# Rgs7bp (Regulator of G-protein signaling 7-binding protein), Rattus norvegicus [Q5FVH8]

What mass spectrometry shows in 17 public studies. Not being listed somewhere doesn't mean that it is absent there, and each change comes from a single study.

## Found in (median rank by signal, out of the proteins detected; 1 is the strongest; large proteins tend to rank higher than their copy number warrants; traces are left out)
- spinal cord — #1200 of 6000 (2 studies, 740 to 1700)
- cerebral cortex — #1300 of 3900 (1 study)
- medial prefrontal cortex — #1800 of 4500 (1 study)
- brain — #1800 of 3300 (5 studies, 870 to 3500)
- neocortex — #2100 of 3300 (1 study)
- frontal cortex — #2900 of 5800 (2 studies, 2000 to 3900)
- hippocampus — #2700 of 4800 (5 studies, 1900 to 3300)
- medial amygdala — #2700 of 4500 (1 study)

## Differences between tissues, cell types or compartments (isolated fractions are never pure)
- liver vs brain [Rattus norvegicus]: quantified only in brain (n=8, technical repeats)